Title: Rbbp5 Retinoblastoma-binding protein 5 in Mus musculus

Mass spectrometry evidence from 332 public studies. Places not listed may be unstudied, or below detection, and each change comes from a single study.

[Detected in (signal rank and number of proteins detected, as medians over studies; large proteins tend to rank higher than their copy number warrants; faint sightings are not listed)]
blood myeloid cells	#320 of 6000 (1 study)
MIN6 cells	#540 of 8300 (1 study)
intestinal epithelial cells	#720 of 7300 (1 study)
N9 microglia	#1000 of 6300 (1 study)
NSC-34 cells	#1200 of 6300 (1 study)
spinal cord macrophages	#1400 of 8400 (1 study)
MH22a cells	#1300 of 6300 (1 study)
somites	#1600 of 7500 (1 study)
spleen B cells	#1400 of 5900 (2 studies, 1300 to 1600)
activated B cells	#1700 of 7800 (2 studies, 1600 to 1800)
posterior presomitic mesoderm	#1700 of 7400 (1 study)
naive CD4+ T cells	#1200 of 3800 (3 studies, 620 to 2000)
anterior presomitic mesoderm	#1700 of 7500 (1 study)
activated CD4+ T cells	#1400 of 4600 (2 studies, 1300 to 1500)
Hepa 1-6 cells	#1600 of 6100 (2 studies, 1500 to 1700)
T cells	#1600 of 6100 (3 studies, 1400 to 2700)
B16-F10 cells	#1800 of 7400 (1 study)
lymph node T cells	#1800 of 7000 (1 study)
CD4+ T cells	#1900 of 7100 (7 studies, 1700 to 2200)
forebrain excitatory neurons	#1500 of 4700 (1 study)
B cells	#1800 of 6000 (3 studies, 1600 to 2000)
thymus	#2000 of 7900 (2 studies, 1900 to 2100)
spermatogonia	#1800 of 5900 (2 studies, 1500 to 2000)
lung tumor	#1600 of 4400 (1 study)
embryo head	#2000 of 7400 (1 study)
testis	#2200 of 8400 (3 studies, 1900 to 5400)
neuroblastoma tumor	#2200 of 8200 (2 studies, 2000 to 2400)
inhibitory forebrain neurons	#1500 of 3800 (1 study)
naive CD8+ T cells	#1700 of 4700 (2 studies, 1600 to 1700)
MutuDC cells	#2000 of 6400 (1 study)
LLC cells	#1800 of 5500 (1 study)
blood progenitor cells	#2200 of 8300 (1 study)
spermatocytes	#2100 of 7000 (1 study)
CD8+ T cells	#2100 of 6700 (11 studies, middle half 1900 to 2500)
natural killer cells	#1700 of 4600 (1 study)
pancreatic epithelial cells	#1900 of 5400 (1 study)
ML-1 cells	#2200 of 7000 (1 study)
bone marrow pro/pre-B cells	#1700 of 4200 (1 study)
pluripotent stem cells	#2200 of 7000 (1 study)
colon epithelium (Mus musculus with Citrobacter rodentium)	#2100 of 6300 (1 study)
cytotoxic T cells	#2200 of 6600 (5 studies, 2100 to 2500)
leukemia stem cells	#2100 of 6100 (2 studies, 2100 to 2200)
microglia	#2200 of 6300 (7 studies, 900 to 3300)
liver sinusoidal endothelial cells	#2300 of 6500 (1 study)
glomeruli	#2800 of 9700 (1 study)
cortical astrocytes	#2400 of 6500 (1 study)
KP-1 cells	#1800 of 3600 (1 study)
activated splenocytes	#2100 of 5000 (1 study)
IMG microglial cells	#2600 of 7700 (2 studies, 2400 to 2900)
B16 cells	#2300 of 5600 (1 study)
retinal progenitor cells	#2100 of 4700 (1 study)
embryonic stem cells	#2200 of 5000 (23 studies, middle half 2000 to 2500)
Th2 cells	#2600 of 7200 (2 studies, 2400 to 2800)
gastruloids	#2200 of 5000 (1 study)
head	#2400 of 5800 (1 study)
cortical neurons (Mus musculus with West Nile virus)	#2200 of 4800 (1 study)
spinal cord stem cell cultures	#2200 of 4900 (1 study)
bone marrow monocytes	#2000 of 4100 (1 study)
marginal zone B cells	#2200 of 4900 (1 study)
glomerular endothelial cells	#2000 of 4000 (1 study)
splenic marginal zone B cells	#2200 of 4900 (1 study)
Pfa1 cells	#2000 of 4100 (1 study)
T-cell blasts	#2100 of 4100 (1 study)
hepatoma cells	#3000 of 8600 (1 study)
neocortex	#2300 of 5100 (1 study)
cerebellum	#2600 of 6600 (5 studies, 620 to 3700)
spleen T cells	#1900 of 3300 (1 study)
bone marrow neutrophils	#1900 of 3400 (1 study)
ovary	#2700 of 6900 (2 studies, 2300 to 3100)
hematopoietic progenitor cells	#2700 of 6600 (1 study)
Hoxb8-FL cells	#1700 of 2600 (1 study)
C2C12 cells	#2800 of 7200 (1 study)
cortical cultures (Mus musculus with Human alphaherpesvirus 1)	#2100 of 4100 (1 study)
mIMCD-3 cells	#2400 of 5100 (2 studies, 2000 to 2700)
J774A.1 cells	#2600 of 5900 (1 study)
Ba/F3 cells	#2400 of 5300 (2 studies, 2000 to 2800)
cardiac outflow tract	#2600 of 6200 (1 study)
preMegE bone marrow progenitors	#2200 of 4200 (1 study)
fibroblasts	#2700 of 6400 (2 studies, 2200 to 3100)
calvaria	#2300 of 4600 (1 study)
BMA3.1A7 cells	#2500 of 5500 (1 study)
E0771 cells	#2600 of 6000 (1 study)
colon epithelial cells	#2800 of 6800 (3 studies, 2200 to 2900)
bone marrow-derived dendritic cells	#1700 of 2600 (1 study)
neural retina	#2700 of 6200 (2 studies, 2300 to 3000)
lung neutrophils	#2200 of 4200 (1 study)
immortalized bone marrow-derived macrophages	#2400 of 5100 (3 studies, 2300 to 2800)
kidney glomerulus	#3200 of 8800 (1 study)
KPK cells	#2100 of 3700 (1 study)
γδT17 cells	#2700 of 6100 (1 study)
bone marrow	#3000 of 7600 (2 studies, 2900 to 3100)
lineage-negative bone marrow cells	#2200 of 4000 (1 study)
primary myoblasts	#2500 of 5000 (2 studies, 2300 to 2700)
nucleus accumbens	#2600 of 5400 (1 study)
podocytes	#3100 of 7400 (1 study)
spleen	#3100 of 7500 (9 studies, middle half 2400 to 3600)
Th17 cells	#2800 of 6000 (1 study)
RAW264.7 cells	#2600 of 5300 (3 studies, 1700 to 3200)
Neuro-2a cells	#3100 of 7200 (2 studies, 2900 to 3300)
small intestine	#2800 of 6000 (2 studies, 2600 to 3000)
brain endothelial cells	#2600 of 5200 (2 studies, 1700 to 3500)
mesangial cells	#2100 of 3500 (1 study)
embryo	#2700 of 5400 (2 studies, 2400 to 2900)
cortical cultures	#2400 of 4200 (1 study)
forebrain	#3200 of 7600 (1 study)
pre-B cells	#2000 of 3000 (2 studies, 1900 to 2100)
preCFU-E bone marrow progenitors	#2500 of 4400 (1 study)
muscle stem cells	#2800 of 5900 (2 studies, 2400 to 3200)
bone marrow-derived macrophages	#2900 of 6300 (6 studies, 2000 to 3800)
Hoxb8 progenitor cells	#2600 of 4800 (1 study)
jejunum	#3200 of 7600 (2 studies, 1600 to 4900)
retina	#2600 of 4800 (7 studies, 1900 to 3000)
immortalized macrophages	#2600 of 4900 (1 study)
embryonic cerebral cortex	#2900 of 6200 (2 studies, 2900 to 3000)
AML cells	#2800 of 5600 (1 study)
embryonic fibroblasts	#3000 of 6500 (14 studies, middle half 2600 to 3700)
neural stem cells	#2400 of 4000 (3 studies, 1600 to 2600)
kidney medullary cells	#2500 of 4200 (1 study)
primary neurons	#3700 of 9200 (1 study)
intestinal organoids	#2800 of 5300 (2 studies, 2500 to 3100)
colon	#3800 of 9400 (2 studies, 3400 to 4100)
peritoneal macrophages	#3300 of 6800 (1 study)
LM3 cells	#3100 of 5800 (1 study)
cerebral cortex	#3400 of 7000 (3 studies, 2900 to 3700)
cancer-associated fibroblasts	#3100 of 5500 (1 study)
liver endothelial cells	#2600 of 4100 (1 study)
cortical GFP-negative cells	#2800 of 4700 (1 study)
peritoneal mast cells	#2800 of 4700 (1 study)
BV-2 cells	#3300 of 6200 (3 studies, 3100 to 3900)
striatum	#3900 of 8800 (1 study)
fetal liver HSPCs	#2600 of 3800 (1 study)
preosteoclasts	#3100 of 5600 (1 study)
paw skin	#3500 of 6900 (2 studies, 3000 to 3900)
brown adipose tissue	#3700 of 7900 (1 study)
blood basophils	#2500 of 3700 (1 study)
lung adenocarcinoma cells	#3100 of 5500 (1 study)
hepatocytes	#3700 of 7700 (2 studies, 3100 to 4300)
oocytes	#2600 of 3900 (3 studies, 2400 to 3900)
pelvis	#3300 of 6100 (1 study)
spinal cord neural stem cells	#3100 of 5400 (1 study)
peritoneal exudate cells	#3000 of 4700 (1 study)
GT1-7 cells	#2800 of 4200 (1 study)
visceral adipose tissue	#4100 of 8700 (1 study)
pancreatic cancer organoids	#3100 of 5100 (1 study)
pancreatic cancer cells	#3700 of 7100 (1 study)
round spermatids	#3400 of 6100 (2 studies, 3400 to 3500)
lung fibroblasts	#3700 of 7100 (1 study)
subcutaneous adipose tissue	#4100 of 8700 (1 study)
kidney tubules	#3500 of 6100 (2 studies, 2700 to 4200)
cortical neurons	#3500 of 6000 (5 studies, 2200 to 3900)
forearm bone	#3600 of 6400 (1 study)
bEnd.3 cells	#3300 of 5300 (2 studies, 3100 to 3400)
brain	#3700 of 6800 (12 studies, middle half 2900 to 4600)
cultured microglia	#3800 of 7000 (1 study)
dorsal root ganglion	#4000 of 7900 (3 studies, 3000 to 5200)
CGR8 cells	#3500 of 6000 (1 study)
blastocyst	#3300 of 5200 (2 studies, 3100 to 3600)
mast cells	#3800 of 6600 (1 study)
MEF cells	#3300 of 5100 (1 study)
large intestine	#4000 of 7300 (1 study)
kidney	#3900 of 7000 (6 studies, 3000 to 4600)
hippocampus	#3800 of 6600 (5 studies, 2500 to 4400)
tenocytes	#3700 of 6200 (1 study)
lung	#3800 of 6300 (11 studies, middle half 3000 to 4000)
stomach	#4200 of 7700 (2 studies, 4100 to 4300)
thoracic aorta	#4300 of 7900 (1 study)
femur	#3800 of 6200 (1 study)
splenic red pulp macrophages	#3900 of 6400 (1 study)
midbrain	#3400 of 5100 (1 study)
astrocytes	#4000 of 6800 (2 studies, 3100 to 4900)
small cell lung cancer cells	#3700 of 5700 (1 study)
NIH-3T3 cells	#3900 of 6200 (4 studies, 2900 to 4000)
cardiomyocytes	#3700 of 5500 (1 study)
mini-oocytes	#3900 of 6000 (1 study)
liver	#4200 of 6800 (21 studies, middle half 3100 to 4700)
thalamus	#4800 of 8800 (1 study)
pancreas	#4600 of 7400 (2 studies, 4400 to 4800)
hippocampal neurons	#4800 of 8000 (1 study)
intestine	#4800 of 7800 (2 studies, 4400 to 5200)
ileum	#4200 of 6100 (1 study)
adipose tissue	#4400 of 6500 (1 study)
gonadal adipose tissue	#4500 of 6400 (1 study)
gonadal white adipocytes	#5100 of 7600 (1 study)

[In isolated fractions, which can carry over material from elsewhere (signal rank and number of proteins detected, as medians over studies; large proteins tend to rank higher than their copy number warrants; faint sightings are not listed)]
C2C12 cells, nucleus	#630 of 5800 (1 study)
embryonic stem cells, nuclear extract	#570 of 3800 (1 study)
embryonic stem cells, chromatin	#640 of 4200 (3 studies, 560 to 1200)
leptotene/zygotene spermatocytes, chromatin	#400 of 1700 (1 study)
forebrain excitatory neurons, nucleus	#500 of 2100 (1 study)
pluripotent stem cells, chromatin	#1000 of 5600 (1 study)
brain, pericentric heterochromatin	#800 of 2800 (1 study)
brain, nucleus	#840 of 3100 (1 study)
embryonic stem cells, nucleus	#1300 of 4900 (2 studies, 910 to 1600)
early differentiated embryonic stem cells, chromatin	#1200 of 4200 (1 study)
lung, nuclear extract	#1700 of 7400 (1 study)
bone marrow, cytoplasm	#1800 of 7300 (1 study)
liver, nuclear extract	#1900 of 6500 (1 study)

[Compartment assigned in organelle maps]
nucleus, including nuclear pore complex	cortical neurons
nucleus	liver

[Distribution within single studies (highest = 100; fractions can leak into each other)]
microglia 100, cultured microglia 18, BV-2 cells 17
paw skin 100, dorsal root ganglion 43, dorsal spinal cord 39, sciatic nerve 35
fractions of neural stem cells: nucleus 100, whole 31, cytosol 21

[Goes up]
wild-type C. rodentium-attached cells (6 dpi) vs uninfected — EpCAM+ colonic epithelial cells sorted from distal colon of C57BL/6 mice — 1.3x (n=3)
Clpp knockout vs control, both with non-targeting siRNA — immortalized mouse embryonic fibroblasts — quantified only in CLPP KO (n=3)
LPS (12 h) vs untreated — immortalised bone marrow-derived macrophages (iBMDM) from mice, control sgRNA — 3.6x (n=4)
Pkp2 conditional knockout vs control — right ventricle of mice — 1.4x (n=5)

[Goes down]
anti-CD40 + IL-4 (40 h) vs naive — B cells purified from lymph nodes of adult C57BL/6 mice — 1.6x (n=3)
anti-IgM + IL-4 (40 h) vs naive — B cells purified from lymph nodes of adult C57BL/6 mice — 1.6x (n=3)
4 weeks vs 1 week of age — kidney of C57BL/6J mice — 1.7x (n=10)
ERK inhibitor (24 h) vs DMSO — primary myoblasts isolated from mouse gastrocnemius muscle and expanded in culture — 1.7x (n=3)
cold (5 °C) vs thermoneutral (30 °C), 3 weeks — subcutaneous white adipose tissue of male C57BL/6J mice — 1.6x (n=5)

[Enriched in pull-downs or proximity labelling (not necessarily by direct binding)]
anti-Menin pull-down vs control IgG pull-down — cerebral cortex of E18.5 mouse embryos — quantified only in Menin IP (n=2)
EdU pulse-chase (2 h) vs DMSO control with 2 h chase — streptavidin pull-downs of EdU-labelled DNA-bound proteins from murine polyomavirus-infected C57 mouse embryonic fibroblasts — 4.1x (n=5)
Smarca5-FLAG pull-down vs untagged wild-type control pull-down — anti-FLAG pull-downs from nuclear lysates of mouse embryonic stem cells — quantified only in Smarca5-FLAG (n=3)
biotin-labelled p300 proximity pull-down vs no-biotin control — streptavidin pull-downs from mouse embryonic stem cells expressing a p300 proximity-labelling fusion — quantified only in Plus biotin (n=6)
Flag-SUZ12-L pull-down vs untagged Suz12 knockout — anti-FLAG pull-downs from nuclear extracts of mouse embryonic stem cells — quantified only in SUZ12-L rescue (n=3)
biotin-labelled p300 proximity pull-down vs no-biotin control — streptavidin pull-downs from mouse gastruloids expressing a p300 proximity-labelling fusion — 5.5x (n=3)
anti-PER2 immunoprecipitation vs IgG control, wild-type extract — immunoprecipitates from liver nuclear extracts of mice — 2.5x (n=2)

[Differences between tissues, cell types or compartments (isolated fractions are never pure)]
cerebellum vs frontal cortex — Mus musculus — 2x higher (n=8)
nuclear extract vs cytosolic fraction — fractions of E14 mouse embryonic stem cells — 8.6x higher (n=2)
kidney vs liver, ZT4 — Mus musculus nuclear extract — 2.1x lower (n=3)
nucleus vs whole cell input — mouse neural stem cells — 3.3x higher (n=4)
nucleus vs cytosol — mouse neural stem cells — 4.8x higher (n=4)
podocytes vs endothelial cells — Mus musculus — 1.9x lower (n=5)
outer nuclear layer vs photoreceptor segments, in control mice — Mus musculus — 2.5x higher (n=6)
TIS vs parental cell lysate — Mus musculus T-cell blasts — 2x lower (n=3)

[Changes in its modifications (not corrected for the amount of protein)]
S441 phosphorylation (Q8BX09): ruxolitinib and EPO vs EPO alone, wild-type JAK2 — mouse Ba/F3 pro-B cells expressing JAK2 — 1.8x lower (n=4)
S441 phosphorylation (Q8BX09): quizartinib (24 h) vs untreated — mouse Ba/F3 cells expressing FLT3-ITD with the insertion in the juxtamembrane domain — 2.5x lower (n=4)
S497 phosphorylation (Q8BX09): HBSS starvation (1 h) vs fed DMEM, in ULK1-re-expressing cells — ULK1/ULK2 double knockout mouse embryonic fibroblasts — 1.5x lower (n=5)
S497 phosphorylation (Q8BX09): day 3 vs day 1 after plating, Erk1 R84H — mouse NIH3T3 cell clones stably expressing human Erk1 — 3x lower (n=3)